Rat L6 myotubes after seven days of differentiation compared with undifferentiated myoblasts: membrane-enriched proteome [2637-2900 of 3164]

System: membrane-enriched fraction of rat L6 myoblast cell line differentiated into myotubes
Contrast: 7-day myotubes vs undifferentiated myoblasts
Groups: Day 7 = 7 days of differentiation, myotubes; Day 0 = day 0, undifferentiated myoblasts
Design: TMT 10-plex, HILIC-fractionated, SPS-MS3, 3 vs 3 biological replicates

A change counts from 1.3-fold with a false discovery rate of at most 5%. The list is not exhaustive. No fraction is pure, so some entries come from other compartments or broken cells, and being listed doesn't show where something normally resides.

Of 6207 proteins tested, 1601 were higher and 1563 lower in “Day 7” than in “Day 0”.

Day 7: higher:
Glycerol-3-phosphate phosphatase (Pgp): 1.4-fold, 3/3 agree; DNA polymerase beta (Polb): 1.4-fold, 3/3 agree; Peptidyl-prolyl cis-trans isomerase (Fkbp3): 1.4-fold, 3/3 agree; Protein Vps13c (Vps13c): 1.4-fold, 3/3 agree; Isoform of P97576, GrpE protein homolog (Grpel1): 1.4-fold, 3/3 agree; Isoform of P20650, Protein phosphatase 1A (Ppm1a): 1.4-fold, 3/3 agree; Protein Ankmy2 (Ankmy2): 1.4-fold, 3/3 agree; Protein Ythdf1 (Ythdf1): 1.4-fold, 3/3 agree; Biogenesis of lysosome-related organelles complex 1 subunit 1 (Bloc1s1): 1.4-fold, 3/3 agree; Proteasome (Prosome, macropain) 26S subunit, non-ATPase, 3 (Psmd3): 1.4-fold, 3/3 agree; Protein Usp12 (Usp12): 1.4-fold, 3/3 agree; Protein Jmy (Jmy): 1.4-fold, 3/3 agree; Lysyl oxidase-like 1 (Loxl1): 1.4-fold, 3/3 agree; Isoform of P15999, ATP synthase subunit alpha (Atp5a1): 1.4-fold, 3/3 agree; Protein Sik3 (Sik3): 1.4-fold, 3/3 agree.
Protein Ccm2 (Ccm2): 1.4-fold, 3/3 agree; Isoform of Q9ES54, Nuclear protein localization protein 4 homolog (Nploc4): 1.4-fold, 3/3 agree; Protein Tbc1d10b (Tbc1d10b): 1.4-fold, 3/3 agree; Small ribosomal subunit protein mS26 (Mrps26): 1.4-fold, 3/3 agree; Isoform of Q63014, A kinase (PRKA) anchor protein 8 (Akap8): 1.4-fold, 3/3 agree; ATP-dependent Clp protease proteolytic subunit (Clpp): 1.4-fold, 3/3 agree; Protein Tlk1 (Tlk1): 1.4-fold, 3/3 agree; Isoform of Q5XI32, F-actin-capping protein subunit beta (Capzb): 1.4-fold, 3/3 agree; Isoform of Q01728, Sodium/calcium exchanger 1 (Slc8a1): 1.4-fold, 3/3 agree; F-box/SPRY domain-containing protein 1 (Fbxo45): 1.4-fold, 3/3 agree; Isoform of P10111, Peptidyl-prolyl cis-trans isomerase (Ppia): 1.4-fold, 3/3 agree; Protein Snx7 (Snx7): 1.4-fold, 3/3 agree; Thimet oligopeptidase (Thop1): 1.4-fold, 3/3 agree; CHMP family, member 7 (Predicted), isoform CRA_a (Chmp7): 1.4-fold, 3/3 agree; Protein Irgq (Irgq): 1.4-fold, 3/3 agree.
Arf-GAP domain and FG repeat-containing protein 1 (Agfg1): 1.4-fold, 3/3 agree; Large ribosomal subunit protein eL22 (Rpl22): 1.4-fold, 3/3 agree; Nudt16l1 protein (Nudt16l1): 1.4-fold, 3/3 agree; Leucine-rich repeat-containing protein 57 (Lrrc57): 1.4-fold, 3/3 agree; Protein Hnrnpa0 (Hnrnpa0): 1.4-fold, 3/3 agree; Elongin-B (Elob): 1.4-fold, 3/3 agree; Protein Pcif1 (Pcif1): 1.4-fold, 3/3 agree; Hydroxymethylglutaryl-CoA lyase, mitochondrial (Hmgcl): 1.4-fold, 3/3 agree; Heterogeneous nuclear ribonucleoprotein L (Hnrnpl): 1.4-fold, 3/3 agree; Protein Vps35 (Vps35): 1.4-fold, 3/3 agree; Protein Afg3l2 (Afg3l2): 1.4-fold, 3/3 agree; Protein Rptor (Rptor): 1.4-fold, 3/3 agree; Guided entry of tail-anchored proteins factor CAMLG (Camlg): 1.4-fold, 3/3 agree; Protein Filip1l (Filip1l): 1.4-fold, 3/3 agree; Isoform of Q63270, Aconitate hydratase (Aco1): 1.4-fold, 3/3 agree.
Protein Prpf3 (Prpf3): 1.4-fold, 3/3 agree; Atypical chemokine receptor 3 (Ackr3): 1.4-fold, 3/3 agree; Isoform of Q8VIJ5, Protein O-GlcNAcase (Mgea5): 1.4-fold, 3/3 agree; Eukaryotic translation initiation factor 4B (Eif4b): 1.4-fold, 3/3 agree; Protein LOC100911483 (LOC100911483): 1.4-fold, 3/3 agree; Kelch-like 13 (Drosophila) (Klhl13): 1.4-fold, 3/3 agree; COMM domain containing 8 (Commd8): 1.4-fold, 3/3 agree; COP9 signalosome complex subunit 4 (Cops4): 1.4-fold, 3/3 agree; Eukaryotic translation initiation factor 2, subunit 2 (Beta) (Eif2s2): 1.4-fold, 3/3 agree; Protein AI314180 (AI314180): 1.4-fold, 3/3 agree; Protein Rbm6 (Rbm6): 1.4-fold, 3/3 agree; Protein Pitrm1 (Pitrm1): 1.4-fold, 3/3 agree; 2-(3-amino-3-carboxypropyl)histidine synthase subunit 2 (Dph2): 1.4-fold, 3/3 agree; Isoform of O88884, A kinase (PRKA) anchor protein 1, isoform CRA_b (Akap1): 1.4-fold, 3/3 agree; Isoform of Q9Z1A5, NEDD8-activating enzyme E1 regulatory subunit (Nae1): 1.4-fold, 3/3 agree.
Protein Zak (Zak): 1.4-fold, 3/3 agree; Syndecan-4 (Sdc4): 1.4-fold, 3/3 agree; Protein Tgfbrap1 (Tgfbrap1): 1.4-fold, 3/3 agree; Protein Uqcr10 (Uqcr10): 1.4-fold, 3/3 agree; Mitochondrial ribosomal protein L51 (Predicted) (Mrpl51): 1.4-fold, 3/3 agree; Protein Itpk1 (Itpk1): 1.4-fold, 3/3 agree; Protein Rngtt (Rngtt): 1.4-fold, 3/3 agree; Isoform of O35094, Mitochondrial import inner membrane translocase subunit TIM44 (Timm44): 1.4-fold, 3/3 agree; Protein Mvb12b (Mvb12b): 1.4-fold, 3/3 agree; Cytosolic non-specific dipeptidase (Cndp2): 1.4-fold, 3/3 agree; Protein Pptc7 (Pptc7): 1.4-fold, 3/3 agree; Sialin (Slc17a5): 1.4-fold, 3/3 agree; Isoform of P50430, Arylsulfatase B (Arsb): 1.4-fold, 3/3 agree; Protein Ntn4 (Ntn4): 1.4-fold, 3/3 agree; Small ribosomal subunit protein eS27-like (Rps27l): 1.4-fold, 3/3 agree.
Protein Rufy1 (Rufy1): 1.4-fold, 3/3 agree; Protein LOC100911794 (LOC100911794): 1.4-fold, 3/3 agree; Protein Spats2 (Spats2): 1.4-fold, 3/3 agree; Isoform of Q5EBA1, ATP-dependent RNA helicase SUPV3L1, mitochondrial (Supv3l1): 1.4-fold, 3/3 agree; Protein Col8a1 (Col8a1): 1.4-fold, 3/3 agree; Vacuolar protein sorting-associated protein 45 (Vps45): 1.4-fold, 3/3 agree; Plasminogen receptor (KT) (Plgrkt): 1.4-fold, 3/3 agree; Isoform of Q5I0H5, Cyclin-L2 (Ccnl2): 1.4-fold, 2/2 agree; Glutathione hydrolase 1 proenzyme (Ggt1): 1.4-fold, 3/3 agree; Protein Eftud1 (Eftud1): 1.4-fold, 3/3 agree; Protein Fam45a (Fam45a): 1.4-fold, 3/3 agree; Protein Get4 (Get4): 1.4-fold, 3/3 agree; Isoform of P62914, 60S ribosomal protein L11 (Rpl11): 1.4-fold, 3/3 agree; Isoform of Q793F9, Vacuolar protein sorting-associated protein 4A (Vps4a): 1.4-fold, 3/3 agree; Bcl2-associated athanogene 3 (Bag3): 1.4-fold, 3/3 agree.
Isoform of P49185, Mitogen-activated protein kinase (Mapk8): 1.4-fold, 3/3 agree; Protein Vps4b (Vps4b): 1.4-fold, 3/3 agree; Acidic leucine-rich nuclear phosphoprotein 32 family member A (LOC100909983): 1.4-fold, 3/3 agree; Hepatocyte growth factor-regulated tyrosine kinase substrate (Hgs): 1.4-fold, 3/3 agree; KN motif and ankyrin repeat domain-containing protein 2 (Kank2): 1.4-fold, 3/3 agree; Golgi associated, gamma adaptin ear containing, ARF binding protein 2, isoform CRA_a (Gga2): 1.4-fold, 3/3 agree; cAMP-regulated phosphoprotein 19 (Arpp19): 1.4-fold, 3/3 agree; Protein Fermt2 (Fermt2): 1.4-fold, 3/3 agree; Immunoglobulin-binding protein 1 (Igbp1): 1.4-fold, 3/3 agree; Isoform of O35814, Stress-induced phosphoprotein 1, isoform CRA_a (Stip1): 1.4-fold, 3/3 agree; 14-3-3 protein epsilon (Ywhae): 1.4-fold, 3/3 agree; Heterogeneous nuclear ribonucleoprotein D0 (Hnrnpd): 1.4-fold, 3/3 agree; ATPase Get3 (Get3): 1.4-fold, 3/3 agree; Isoform of P0C1X8, AP2-associated protein kinase 1 (Aak1): 1.4-fold, 3/3 agree; Protein Tbc1d17 (Tbc1d17): 1.4-fold, 3/3 agree.
Isoform of Q66HL2, Cortactin, isoform CRA_c (Cttn): 1.4-fold, 3/3 agree; Protein lin-7 homolog C (Lin7c): 1.4-fold, 3/3 agree; Oxaloacetate tautomerase FAHD1, mitochondrial (Fahd1): 1.4-fold, 3/3 agree; Signal transducer and activator of transcription (Stat2): 1.4-fold, 3/3 agree; Ethanolamine-phosphate cytidylyltransferase (Pcyt2): 1.4-fold, 3/3 agree; Isoform of P97571, Calpain-1 catalytic subunit (Capn1): 1.4-fold, 3/3 agree; Protein Zc3h7b (Zc3h7b): 1.4-fold, 3/3 agree; Phospholipid hydroperoxide glutathione peroxidase (Gpx4): 1.4-fold, 3/3 agree; Glycosyltransferase 25 domain containing 1 (Colgalt1): 1.4-fold, 3/3 agree; Atypical kinase COQ8B, mitochondrial (Coq8b): 1.4-fold, 3/3 agree; Protein Seh1l (Seh1l): 1.4-fold, 3/3 agree; Solute carrier family 12 member 7 (Slc12a7): 1.4-fold, 3/3 agree; Programmed cell death protein 6 (Pdcd6): 1.4-fold, 3/3 agree; Isoform of P37996, ADP-ribosylation factor-like protein 3 (Arl3): 1.4-fold, 3/3 agree; Protein Phf14 (Phf14): 1.4-fold, 3/3 agree.
DnaJ homolog subfamily B member 6 (Dnajb6): 1.4-fold, 3/3 agree; Insulin-like growth factor 2 mRNA-binding protein 1 (Igf2bp1): 1.4-fold, 3/3 agree; Isoform of P37199, Nuclear pore complex protein Nup155 (Nup155): 1.4-fold, 3/3 agree; PRP38 pre-mRNA processing factor 38 (Yeast) domain containing A (Predicted), isoform CRA_b (Prpf38a): 1.4-fold, 3/3 agree; Isoform of Q9JJM9, Platelet glycoprotein Ib beta chain (Sept5): 1.4-fold, 3/3 agree; Sushi repeat-containing protein SRPX (Srpx): 1.4-fold, 3/3 agree; Inosine triphosphate pyrophosphatase (Itpa): 1.4-fold, 3/3 agree; NADH dehydrogenase [ubiquinone] 1 alpha subcomplex subunit 6 (Ndufa6): 1.4-fold, 3/3 agree; Coiled-coil domain-containing protein 93 (Ccdc93): 1.4-fold, 3/3 agree; Rho-related GTP-binding protein RhoB (Rhob): 1.4-fold, 3/3 agree; Hypoxanthine-guanine phosphoribosyltransferase (Hprt1): 1.4-fold, 3/3 agree; Protein Bccip (Bccip): 1.4-fold, 3/3 agree.

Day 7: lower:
Store-operated calcium entry-associated regulatory factor (Saraf): 1.4-fold, 3/3 agree; Pituitary tumor-transforming gene 1 protein-interacting protein (Pttg1ip): 1.4-fold, 3/3 agree; ATP-binding cassette, sub-family B (MDR/TAP), member 10 (Abcb10): 1.4-fold, 3/3 agree; Protein Itgav (Itgav): 1.4-fold, 3/3 agree; Renin receptor (Atp6ap2): 1.4-fold, 3/3 agree; Serine/arginine-rich splicing factor 2 (Srsf2): 1.4-fold, 3/3 agree; Protein LOC100361311 (RGD1562953): 1.4-fold, 3/3 agree; Protein Fuk (Fuk): 1.4-fold, 3/3 agree; Plexin B2 (Plxnb2): 1.4-fold, 3/3 agree; Protein Uggt2 (Uggt2): 1.4-fold, 3/3 agree; Protein Tmem131 (Tmem131): 1.4-fold, 3/3 agree; Limb and neural patterns (Lnp): 1.4-fold, 3/3 agree.
Elongator complex protein 6 (Elp6): 1.4-fold, 2/2 agree; Protein Emc4 (Emc4): 1.4-fold, 3/3 agree; Anterior pharynx defective 1a homolog (C. elegans), isoform CRA_a (Aph1a): 1.4-fold, 3/3 agree; Protein Trip11 (Trip11): 1.4-fold, 3/3 agree; Large ribosomal subunit protein uL13 (Rpl13a): 1.4-fold, 3/3 agree; Receptor-type tyrosine-protein phosphatase epsilon (Ptpre): 1.4-fold, 3/3 agree; Cyclic AMP-responsive element-binding protein 3-like protein 2 (Creb3l2): 1.4-fold, 3/3 agree; Phosphatidylinositol 4-kinase type 2-alpha (Pi4k2a): 1.4-fold, 3/3 agree; Transmembrane protein 248 (Tmem248): 1.4-fold, 3/3 agree; Protein Prrg1 (Prrg1): 1.4-fold, 3/3 agree; Protein Ep400 (Ep400): 1.4-fold, 3/3 agree; Protein unc-45 homolog A (Unc45a): 1.4-fold, 3/3 agree.
Acetyl-CoA carboxylase 1 (Acaca): 1.4-fold, 3/3 agree; Protein Ythdf2 (Ythdf2): 1.4-fold, 3/3 agree; Phosducin-like protein 3 (Pdcl3): 1.4-fold, 3/3 agree; Signal peptide peptidase-like 2B (Sppl2b): 1.4-fold, 3/3 agree; Calreticulin (Calr): 1.4-fold, 3/3 agree; Centromere/kinetochore protein zw10 homolog (Zw10): 1.4-fold, 3/3 agree; Protein Kdm2b (Kdm2b): 1.4-fold, 3/3 agree; Protein Ube2g2 (Ube2g2): 1.4-fold, 3/3 agree; Isoform of Q5FVC2, Rho guanine nucleotide exchange factor 2 (Arhgef2): 1.4-fold, 3/3 agree; Isoform of Q05096, Unconventional myosin-Ib (Myo1b): 1.4-fold, 3/3 agree; Protein Crtap (LOC102555086): 1.4-fold, 3/3 agree; Isoform of Q05474, 40S ribosomal protein S30 (LOC100360647): 1.4-fold, 3/3 agree.
Peptidyl-prolyl cis-trans isomerase FKBP8 (Fkbp8): 1.4-fold, 3/3 agree; Protein LOC681718 (LOC681718): 1.4-fold, 3/3 agree; DNA-directed RNA polymerase (Polr2a): 1.4-fold, 3/3 agree; Adaptor-related protein complex 3, sigma 1 subunit (Predicted), isoform CRA_a (Ap3s1): 1.4-fold, 3/3 agree; Protein Sun2 (Sun2): 1.4-fold, 3/3 agree; Probable inactive tRNA-specific adenosine deaminase-like protein 3 (Adat3): 1.4-fold, 3/3 agree; NOL1/NOP2/Sun domain family, member 5 (Predicted) (Nsun5): 1.4-fold, 3/3 agree; Protein Mta3 (Mta3): 1.4-fold, 3/3 agree; Protein Stx11 (Stx11): 1.4-fold, 3/3 agree; U5 small nuclear ribonucleoprotein 200 kDa helicase (Snrnp200): 1.4-fold, 3/3 agree; Protein Sf3b2 (Sf3b2): 1.4-fold, 3/3 agree; Protein Tcf25 (Tcf25): 1.4-fold, 3/3 agree.
Adaptor-related protein complex 3, delta 1 subunit, isoform CRA_b (Ap3d1): 1.4-fold, 3/3 agree; Far upstream element-binding protein 1 (Fubp1): 1.4-fold, 3/3 agree; Lysosomal acid phosphatase (Acp2): 1.4-fold, 3/3 agree; Macrophage-capping protein (Capg): 1.4-fold, 3/3 agree; Cleft lip and palate associated transmembrane protein 1 (Clptm1): 1.4-fold, 3/3 agree; Huntingtin interacting protein 2 (Predicted), isoform CRA_a (Ube2k): 1.4-fold, 3/3 agree; Cyclic AMP-dependent transcription factor ATF-2 (Atf2): 1.4-fold, 2/2 agree; Serine/threonine-protein kinase PAK 1 (Pak1): 1.4-fold, 3/3 agree; Protein Dhrs7 (Dhrs7): 1.4-fold, 3/3 agree; Isoform of Q9JLS3, Serine/threonine-protein kinase TAO2 (Taok2): 1.4-fold, 3/3 agree; Small ubiquitin-related modifier (Sumo2l): 1.4-fold, 3/3 agree; Protein Rnf149 (Rnf149): 1.4-fold, 3/3 agree.
Large ribosomal subunit protein uL18 (Rpl5): 1.4-fold, 3/3 agree; DnaJ homolog subfamily C member 10 (Dnajc10): 1.4-fold, 3/3 agree; Sec1 family domain-containing protein 1 (Scfd1): 1.4-fold, 3/3 agree; Metal transporter CNNM2 (Cnnm2): 1.4-fold, 3/3 agree; Protein RGD1306271 (RGD1306271): 1.4-fold, 3/3 agree; Guanine nucleotide-binding protein-like 3 (Gnl3): 1.4-fold, 3/3 agree; Phosphatidate cytidylyltransferase, mitochondrial (Tamm41): 1.4-fold, 3/3 agree; Oxysterol-binding protein (Osbpl3): 1.4-fold, 3/3 agree; Ubiquilin-1 (Ubqln1): 1.4-fold, 3/3 agree; Isoform of Q7TSN4, Phosphatidylinositol-glycan biosynthesis class W protein (Pigw): 1.4-fold, 3/3 agree; Isoform of G3V9R8, Heterogeneous nuclear ribonucleoprotein C (LOC100911576): 1.4-fold, 3/3 agree; Poly(A) binding protein, nuclear 1, isoform CRA_a (Pabpn1): 1.4-fold, 3/3 agree.
Protein LOC689899 (LOC689899): 1.4-fold, 3/3 agree; Sp110 nuclear body protein (Sp110): 1.4-fold, 3/3 agree; Metastasis-associated gene family, member 2 (Mta2): 1.4-fold, 3/3 agree; FERM, RhoGEF and pleckstrin domain protein 2 (Predicted) (Farp2): 1.4-fold, 3/3 agree; Leucine-rich repeats and immunoglobulin-like domains 2 (Predicted), isoform CRA_a (Lrig2): 1.4-fold, 3/3 agree; Protein Msh6 (Msh6): 1.4-fold, 3/3 agree; Major prion protein (Prnp): 1.4-fold, 3/3 agree; Guanine nucleotide-binding protein subunit beta-4 (Gnb4): 1.4-fold, 3/3 agree; Transmembrane protein 43 (Tmem43): 1.4-fold, 3/3 agree; Protein Srpk1 (Srpk1): 1.4-fold, 3/3 agree; Protein Vasp (Vasp): 1.4-fold, 3/3 agree; Cytochrome c oxidase subunit VIIa polypeptide 2 like (Predicted), isoform CRA_e (Cox7a2l): 1.4-fold, 3/3 agree.
Protein Sin3a (Sin3a): 1.4-fold, 3/3 agree; Guanine nucleotide-binding protein subunit alpha-13 (Gna13): 1.4-fold, 3/3 agree; Protein Arl8a (Arl8a): 1.4-fold, 3/3 agree; UPF0449 protein C19orf25 homolog (Q6AY72): 1.4-fold, 3/3 agree; Protein GPR107 (Gpr107): 1.4-fold, 3/3 agree; Protein Sgcg (Sgcg): 1.4-fold, 3/3 agree; Protein Yif1a (Yif1a): 1.4-fold, 3/3 agree; NFATC2-interacting protein (Nfatc2ip): 1.4-fold, 3/3 agree; Protein Emc1 (Emc1): 1.4-fold, 3/3 agree; Protein Dhrs13 (Dhrs13): 1.4-fold, 3/3 agree; Protein Scara5 (Scara5): 1.4-fold, 3/3 agree; Brefeldin A-inhibited guanine nucleotide-exchange protein 2 (Arfgef2): 1.4-fold, 3/3 agree.
Non-specific serine/threonine protein kinase (Lats1): 1.4-fold, 3/3 agree; V-type proton ATPase subunit F (Atp6v1f): 1.4-fold, 3/3 agree; Multidrug resistance-associated protein 1 (Abcc1): 1.4-fold, 3/3 agree; Protein Zwilch (Zwilch): 1.4-fold, 3/3 agree; Ddx27 protein (Ddx27): 1.4-fold, 3/3 agree; Protein Hnrnpul2 (Hnrnpul2): 1.4-fold, 3/3 agree; Replication factor C subunit 2 (Rfc2): 1.4-fold, 3/3 agree; Isoform of F1LNI5, Protein phosphatase 1G (Ppm1g): 1.4-fold, 3/3 agree; Splicing factor 3B subunit 4 (Sf3b4): 1.4-fold, 3/3 agree; Protein Heatr3 (Heatr3): 1.4-fold, 3/3 agree; Golgi apparatus membrane protein TVP23 homolog (Tvp23b): 1.4-fold, 3/3 agree; Isoform of Q9EPV5, Apoptotic protease-activating factor 1 (Apaf1): 1.4-fold, 3/3 agree.
Gamma-secretase subunit PEN-2 (Psenen): 1.4-fold, 3/3 agree; Isoform of Q3B8Q0, Protein LOC100911918 (Mapre2): 1.4-fold, 3/3 agree; alpha-1,2-Mannosidase (Edem3): 1.4-fold, 3/3 agree; Hmgb3 protein (Hmgb3): 1.4-fold, 3/3 agree; Protein Tmem68 (Tmem68): 1.4-fold, 3/3 agree; BCS1-like (Yeast) (Bcs1l): 1.4-fold, 3/3 agree; Survival motor neuron protein (Smn1): 1.4-fold, 3/3 agree; Importin 9 (Predicted) (Ipo9): 1.4-fold, 3/3 agree; Protein disulfide-isomerase (P4hb): 1.4-fold, 3/3 agree; Isoform of Q9JIL3, Interleukin enhancer-binding factor 3 (Ilf3): 1.4-fold, 3/3 agree; Cullin 4B (Predicted) (Cul4b): 1.4-fold, 3/3 agree; Lymphotoxin B receptor (Ltbr): 1.4-fold, 3/3 agree.
Isoform of F1LP64, E3 ubiquitin-protein ligase TRIP12 (Trip12): 1.3-fold, 3/3 agree; Brefeldin A-inhibited guanine nucleotide-exchange protein 1 (Arfgef1): 1.3-fold, 3/3 agree; Isoform of O08835, Synaptotagmin XI (Syt11): 1.3-fold, 3/3 agree; Tropomyosin alpha-1 chain (Tpm1): 1.3-fold, 3/3 agree; Isoform of Q5EB59, Mediator of RNA polymerase II transcription subunit 23 (Med23): 1.3-fold, 3/3 agree; Afadin (Afdn): 1.3-fold, 3/3 agree; Isoform of Q9JHY8, DNA ligase (Lig1): 1.3-fold, 3/3 agree; Protein Rab2b (Rab2b): 1.3-fold, 3/3 agree; Macoilin (Maco1): 1.3-fold, 3/3 agree; ER lumen protein-retaining receptor 1 (Kdelr1): 1.3-fold, 3/3 agree; Protein Map4k4 (Map4k4): 1.3-fold, 3/3 agree; Protein Smpd4 (Smpd4): 1.3-fold, 3/3 agree.